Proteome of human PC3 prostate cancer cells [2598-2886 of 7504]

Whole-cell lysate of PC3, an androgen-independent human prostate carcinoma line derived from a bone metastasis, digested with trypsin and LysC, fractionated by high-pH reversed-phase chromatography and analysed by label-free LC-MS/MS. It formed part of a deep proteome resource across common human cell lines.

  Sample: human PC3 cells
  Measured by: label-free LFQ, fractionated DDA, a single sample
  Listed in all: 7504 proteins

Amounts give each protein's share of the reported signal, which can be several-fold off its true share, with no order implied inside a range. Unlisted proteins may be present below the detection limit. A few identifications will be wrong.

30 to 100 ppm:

| gene | description |
| --- | --- |
| A8KAL2 | Golgin subfamily A member 5 |
| AACS | Acetoacetyl-CoA synthetase |
| AATF | Protein AATF |
| ABI1 | Abl interactor 1 |
| ACADSB | Short/branched chain specific acyl-CoA dehydrogenase, mitochondrial |
| ACAP2 | Arf-GAP with coiled-coil, ANK repeat and PH domain-containing protein 2 |
| ACOT8 | Acyl-coenzyme A thioesterase 8 |
| ACP6 | Lysophosphatidic acid phosphatase type 6 |
| ACSL1 | Long-chain-fatty-acid--CoA ligase 1 |
| ACT | Actin-like protein |
| ADAM17 | Disintegrin and metalloproteinase domain-containing protein 17 |
| ADRM1 | Proteasomal ubiquitin receptor ADRM1 |
| AGL | Glycogen debranching enzyme |
| AK6 | Adenylate kinase isoenzyme 6 |
| AKAP13 | A-kinase anchor protein 13 |
| AKAP8L | A-kinase anchor protein 8-like |
| AKT1S1 | Proline-rich AKT1 substrate 1 |
| ANKFY1 | Rabankyrin-5 |
| ANKRD28 | Serine/threonine-protein phosphatase 6 regulatory ankyrin repeat subunit A |
| ANO10 | Anoctamin-10 |
| ANP32E | Acidic leucine-rich nuclear phosphoprotein 32 family member E |
| APLP2 | Amyloid beta precursor like protein 2 |
| APPL1 | DCC-interacting protein 13-alpha |
| ARFGAP3 | ADP-ribosylation factor GTPase-activating protein 3 |
| ARHGAP17 | Rho GTPase-activating protein 17 |
| ARIH1 | E3 ubiquitin-protein ligase ARIH1 |
| ARMC6 | Armadillo repeat-containing protein 6 |
| ARMCX3 | Armadillo repeat-containing X-linked protein 3 |
| ASH2L | Set1/Ash2 histone methyltransferase complex subunit ASH2 |
| ATAD2 | ATPase family AAA domain-containing protein 2 |
| ATL2 | Atlastin-2 |
| ATP6AP2 | Renin receptor |
| ATP6V1F | V-type proton ATPase subunit F |
| ATXN2 | Ataxin 2 |
| AUP1 | Lipid droplet-regulating VLDL assembly factor AUP1 |
| BAIAP2L1 | BAR/IMD domain-containing adapter protein 2-like 1 |
| BCL2L1 | Bcl-2-like protein 1 |
| BCL2L13 | Bcl-2-like protein 13 |
| BLMH | Bleomycin hydrolase |
| BRK1 | Protein BRICK1 |
| CBFB |  |
| CBL | E3 ubiquitin-protein ligase CBL |
| CCDC88A | Girdin |
| CDH2 | Cadherin-2 |
| CDK2 | Cyclin-dependent kinase 2 |
| CDKN2AIP | CDKN2A-interacting protein |
| CDS2 | Phosphatidate cytidylyltransferase 2 |
| CHCHD2/CHCHD2P9 | Coiled-coil-helix-coiled-coil-helix domain-containing protein 2 |
| CHMP2A | Charged multivesicular body protein 2a |
| CHMP2B | Charged multivesicular body protein 2b |
| CHMP4A | Charged multivesicular body protein 4a |
| CHURC1-FNTB | Protein farnesyltransferase subunit beta |
| CIAO2B | Cytosolic iron-sulfur assembly component 2B |
| CIT | Citron Rho-interacting kinase |
| CLCC1 | Chloride channel CLIC-like protein 1 |
| CLDN3 | Claudin-3 |
| CMSS1 | Protein CMSS1 |
| CNOT2 | CCR4-NOT transcription complex subunit 2 |
| COASY | Bifunctional coenzyme A synthase |
| COG1 | Conserved oligomeric Golgi complex subunit 1 |
| COX17 | Cytochrome c oxidase copper chaperone |
| COX7C | Cytochrome c oxidase subunit 7C, mitochondrial |
| CRNKL1 | Crooked neck-like protein 1 |
| CSK | Tyrosine-protein kinase CSK |
| CSRP2 | Cysteine and glycine-rich protein 2 |
| CTBP2 | C-terminal-binding protein 2 |
| CTCF | Transcriptional repressor CTCF |
| CTR9 | RNA polymerase-associated protein CTR9 homolog |
| DBT | Lipoamide acyltransferase component of branched-chain alpha-keto acid dehydrogenase complex, mitochondrial |
| DDA1 | DET1- and DDB1-associated protein 1 |
| DHPS | Deoxyhypusine synthase |
| DHRS4/DHRS4L2 | Dehydrogenase/reductase SDR family member 4 |
| DHX57 | Putative ATP-dependent RNA helicase DHX57 |
| DNAJB2 | DnaJ homolog subfamily B member 2 |
| DNAJC10 | DnaJ homolog subfamily C member 10 |
| DNAJC11 | DnaJ homolog subfamily C member 11 |
| DNAJC2 | DnaJ homolog subfamily C member 2 |
| DOCK10 | Dedicator of cytokinesis protein 10 |
| DR1 | Protein Dr1 |
| EGLN1 | Egl nine homolog 1 |
| EIF2AK4 | eIF-2-alpha kinase GCN2 |
| EIF4EBP1 | Eukaryotic translation initiation factor 4E-binding protein 1 |
| ELMO1 | Engulfment and cell motility protein 1 |
| ELMO2 | Engulfment and cell motility protein 2 |
| EMC3 | ER membrane protein complex subunit 3 |
| EML2 | Echinoderm microtubule-associated protein-like 2 |
| ENO3 | Beta-enolase |
| ERAP1 | Endoplasmic reticulum aminopeptidase 1 |
| ERMP1 | Endoplasmic reticulum metallopeptidase 1 |
| ESF1 | ESF1 homolog |
| EVPL | Envoplakin |
| EXOC6B | Exocyst complex component 6B |
| EXOSC3 | Exosome complex component RRP40 |
| EXOSC6 | Exosome complex component MTR3 |
| F4ZW66 | NF110b |
| FAH | Fumarylacetoacetase |
| FAM107B | Protein FAM107B |
| FAM136A | Protein FAM136A |
| FBLIM1 | Filamin-binding LIM protein 1 |
| FECH | Ferrochelatase, mitochondrial |
| FN3KRP | Ketosamine-3-kinase |
| FNTA | Protein farnesyltransferase/geranylgeranyltransferase type-1 subunit alpha |
| FTO | Alpha-ketoglutarate-dependent dioxygenase FTO |
| GALM | Galactose mutarotase |
| GATC | Glutamyl-tRNA(Gln) amidotransferase subunit C, mitochondrial |
| GEMIN4 | Gem (Nuclear organelle) associated protein 4 |
| GET4 | Golgi to ER traffic protein 4 homolog |
| GLG1 | Golgi apparatus protein 1 |
| GPX8 | Glutathione peroxidase |
| GRN | Progranulin |
| GSDME | Gasdermin-E |
| GTF3C5 | General transcription factor 3C polypeptide 5 |
| HACL1 | 2-hydroxyacyl-CoA lyase 1 |
| HAX1 | HCLS1-associated protein X-1 |
| HDHD5 | Haloacid dehalogenase-like hydrolase domain-containing 5 |
| HMGN5 | High mobility group nucleosome-binding domain-containing protein 5 |
| HOOK3 | Protein Hook homolog 3 |
| HSPA13 | Heat shock 70 kDa protein 13 |
| ILKAP | Integrin-linked kinase-associated serine/threonine phosphatase 2C |
| IMP3 | U3 small nucleolar ribonucleoprotein protein IMP3 |
| IMP4 | U3 small nucleolar ribonucleoprotein protein IMP4 |
| INPPL1 | Phosphatidylinositol 3,4,5-trisphosphate 5-phosphatase 2 |
| IPO11 | Importin-11 |
| IPO8 | Importin-8 |
| IREB2 | Iron-responsive element-binding protein 2 |
| IRF2BP2 | Interferon regulatory factor 2-binding protein 2 |
| ISYNA1 | Inositol-3-phosphate synthase 1 |
| KEAP1 | Kelch-like ECH-associated protein 1 |
| KIAA1217 | Sickle tail protein homolog |
| KIF11 | Kinesin-like protein KIF11 |
| KIF21A | Kinesin-like protein KIF21A |
| KIFC1 | Kinesin-like protein KIFC1 |
| KNTC1 | Kinetochore-associated protein 1 |
| KRT75 | Keratin, type II cytoskeletal 75 |
| LAMTOR3 | Ragulator complex protein LAMTOR3 |
| LARP4B | La-related protein 4B |
| LARP7 | La-related protein 7 |
| LGALS3BP | Galectin-3-binding protein |
| LIG3 | DNA ligase 3 |
| LMAN2L | VIP36-like protein |
| LRATD2 | Protein LRATD2 |
| LRRC8A | Volume-regulated anion channel subunit LRRC8A |
| LYPLAL1 | Lysophospholipase-like protein 1 |
| M6PR | Cation-dependent mannose-6-phosphate receptor |
| MAPKAPK2 | MAP kinase-activated protein kinase 2 |
| MAPKAPK3 | MAP kinase-activated protein kinase 3 |
| MCAM | Cell surface glycoprotein MUC18 |
| METTL3 | N(6)-adenosine-methyltransferase catalytic subunit METTL3 |
| MORC3 | MORC family CW-type zinc finger protein 3 |
| MPI | Mannose-6-phosphate isomerase |
| MPZL1 | Myelin protein zero-like protein 1 |
| MRPL11 | Large ribosomal subunit protein uL11m |
| MRPL19 | Large ribosomal subunit protein bL19m |
| MRPL46 | Large ribosomal subunit protein mL46 |
| MRPS16 | Small ribosomal subunit protein bS16m |
| MRPS18B | Small ribosomal subunit protein mS40 |
| MRPS25 | Small ribosomal subunit protein mS25 |
| MRPS31 | Small ribosomal subunit protein mS31 |
| MRPS6 | Small ribosomal subunit protein bS6m |
| MT-CYB | Cytochrome b |
| MTCL2 | Microtubule cross-linking factor 2 |
| MYADM | Myeloid-associated differentiation marker |
| NDUFB11 | NADH dehydrogenase [ubiquinone] 1 beta subcomplex subunit 11, mitochondrial |
| NDUFB4 | NADH dehydrogenase [ubiquinone] 1 beta subcomplex subunit 4 |
| NELFB | Negative elongation factor B |
| NIP7 | 60S ribosome subunit biogenesis protein NIP7 homolog |
| NOL9 | Polynucleotide 5'-hydroxyl-kinase NOL9 |
| NPC1 | NPC intracellular cholesterol transporter 1 |
| NPC2 | NPC intracellular cholesterol transporter 2 |
| NPEPL1 | Probable aminopeptidase NPEPL1 |
| NUDT2 | Bis(5'-nucleosyl)-tetraphosphatase [asymmetrical] |
| NUP35 | Nucleoporin NUP35 |
| OCRL | Inositol polyphosphate 5-phosphatase OCRL |
| OSGEP | tRNA N6-adenosine threonylcarbamoyltransferase |
| OTUD7B | OTU domain-containing protein 7B |
| PAF1 | RNA polymerase II-associated factor 1 homolog |
| PAK4 | Serine/threonine-protein kinase PAK 4 |
| PARN | Poly(A)-specific ribonuclease PARN |
| PATL1 | Protein PAT1 homolog 1 |
| PAWR | PRKC apoptosis WT1 regulator protein |
| PCYT2 | Ethanolamine-phosphate cytidylyltransferase |
| PEX19/DCAF8 | Peroxisomal biogenesis factor 19 |
| PHF6 | PHD finger protein 6 |
| PI4K2A | Phosphatidylinositol 4-kinase type 2-alpha |
| PI4KA | Phosphatidylinositol 4-kinase alpha |
| PICALM | Phosphatidylinositol-binding clathrin assembly protein |
| PKP2 | Plakophilin-2 |
| PLCD3 | 1-phosphatidylinositol 4,5-bisphosphate phosphodiesterase delta-3 |
| POGLUT3 | Protein O-glucosyltransferase 3 |
| POGZ | Pogo transposable element with ZNF domain |
| POLA2 | DNA polymerase alpha subunit B |
| POLE3 | DNA polymerase epsilon subunit 3 |
| POLR1D | DNA-directed RNA polymerases I and III subunit RPAC2 |
| POLR1E | DNA-directed RNA polymerase I subunit RPA49 |
| POLRMT | DNA-directed RNA polymerase, mitochondrial |
| POM121C | Nuclear envelope pore membrane protein POM 121C |
| PPIG | Peptidyl-prolyl cis-trans isomerase G |
| PPIL4 | Peptidyl-prolyl cis-trans isomerase-like 4 |
| PPM1F | Protein phosphatase 1F |
| PPP1CC | Serine/threonine-protein phosphatase PP1-gamma catalytic subunit |
| PPP4R3B | Serine/threonine-protein phosphatase 4 regulatory subunit 3B |
| PQBP1 | Polyglutamine-binding protein 1 |
| PREPL | Prolyl endopeptidase-like |
| PRKCD | Protein kinase C delta type |
| PSMG1 | Proteasome assembly chaperone 1 |
| PSMG2 | Proteasome assembly chaperone 2 |
| PTRH2 | Peptidyl-tRNA hydrolase 2, mitochondrial |
| PURA | Transcriptional activator protein Pur-alpha |
| RABIF | Guanine nucleotide exchange factor MSS4 |
| RAD18 | E3 ubiquitin-protein ligase RAD18 |
| RASA1 | Ras GTPase-activating protein 1 |
| RBM19 | Probable RNA-binding protein 19 |
| RBM22 | Pre-mRNA-splicing factor RBM22 |
| RBM6 | RNA-binding protein 6 |
| RDH13 | Retinol dehydrogenase 13 |
| RHOT2 | Mitochondrial Rho GTPase 2 |
| RIOX2 | Ribosomal oxygenase 2 |
| RIPK2 | Receptor-interacting serine/threonine-protein kinase 2 |
| RLIG1 | RNA ligase 1 |
| RPE | Ribulose-phosphate 3-epimerase |
| RPF2 | Ribosome production factor 2 homolog |
| RPL26L1 | Ribosomal protein uL24-like |
| RPL7L1 | Ribosomal protein uL30-like |
| RPRD2 | Regulation of nuclear pre-mRNA domain-containing protein 2 |
| RRAS | Ras-related protein R-Ras |
| RRM2B | Ribonucleoside-diphosphate reductase subunit M2 B |
| SCAMP1 | Secretory carrier-associated membrane protein 1 |
| SCAMP2 | Secretory carrier-associated membrane protein 2 |
| SCARB2 | Lysosome membrane protein 2 |
| SEPHS1 | Selenide, water dikinase 1 |
| SFSWAP | Splicing factor, suppressor of white-apricot homolog |
| SH2D4A | SH2 domain-containing protein 4A |
| SH3GLB2 | Endophilin-B2 |
| SLC25A4 | ADP/ATP translocase 1 |
| SLC33A1 | Acetyl-coenzyme A transporter 1 |
| SLC35F2 | Solute carrier family 35 member F2 |
| SLC4A7 | Anion exchange protein |
| SLC7A5 | Large neutral amino acids transporter small subunit 1 |
| SMAP2 | Stromal membrane-associated protein 2 |
| SMYD5 | Protein-lysine N-trimethyltransferase SMYD5 |
| SNAP29 | Synaptosomal-associated protein 29 |
| SNRPE | Small nuclear ribonucleoprotein E |
| SNTB1 | Beta-1-syntrophin |
| SOWAHC | Ankyrin repeat domain-containing protein SOWAHC |
| SRA1 | Steroid receptor RNA activator 1 |
| SSH3 | Protein phosphatase Slingshot homolog 3 |
| STAM2 | Signal transducing adapter molecule 2 |
| STK24 | Serine/threonine-protein kinase 24 |
| SUGP2 | SURP and G-patch domain-containing protein 2 |
| SULF2 | Extracellular sulfatase Sulf-2 |
| SYMPK | Symplekin |
| TAPBP | Tapasin |
| TBC1D9B | TBC1 domain family member 9B |
| TBCE | Tubulin-specific chaperone E |
| THOC6 | THO complex subunit 6 |
| THYN1 | Thymocyte nuclear protein 1 |
| TIMMDC1 | Complex I assembly factor TIMMDC1, mitochondrial |
| TMED1 | Transmembrane emp24 domain-containing protein 1 |
| TMEM41B | Transmembrane protein 41B |
| TPRG1L | Tumor protein p63-regulated gene 1-like protein |
| TRIM33 | E3 ubiquitin-protein ligase TRIM33 |
| TRIP6 | Thyroid receptor-interacting protein 6 |
| TUBB6 | Tubulin beta-6 chain |
| TXLNG | Gamma-taxilin |
| TYMP | Thymidine phosphorylase |
| UBE2V2 | Ubiquitin-conjugating enzyme E2 variant 2 |
| UBE4B | Ubiquitin conjugation factor E4 B |
| UBQLN2 | Ubiquilin-2 |
| UBR1 | E3 ubiquitin-protein ligase UBR1 |
| UBR7 | Putative E3 ubiquitin-protein ligase UBR7 |
| UFM1 | Ubiquitin-fold modifier 1 |
| UPF2 | Regulator of nonsense transcripts 2 |
| URB1 | Nucleolar pre-ribosomal-associated protein 1 |
| UTP25 | U3 small nucleolar RNA-associated protein 25 homolog |
| UTP3 | Something about silencing protein 10 |
| UTP6 | U3 small nucleolar RNA-associated protein 6 homolog |
| VPS16 | Vacuolar protein sorting-associated protein 16 homolog |
| VPS26B | Vacuolar protein sorting-associated protein 26B |
| VPS28 | Vacuolar protein sorting-associated protein 28 homolog |
| VPS52 | Vacuolar protein sorting-associated protein 52 homolog |
| WASF2 | Actin-binding protein WASF2 |
| WDFY1 | WD repeat and FYVE domain-containing protein 1 |
| WDR48 | WD repeat-containing protein 48 |
| WDR74 | WD repeat-containing protein 74 |
| WFS1 | Wolframin |
| WIZ | WIZ zinc finger |
| XRCC1 | DNA repair protein XRCC1 |
| YARS2 | Tyrosine--tRNA ligase, mitochondrial |
| YME1L1 | ATP-dependent zinc metalloprotease YME1L1 |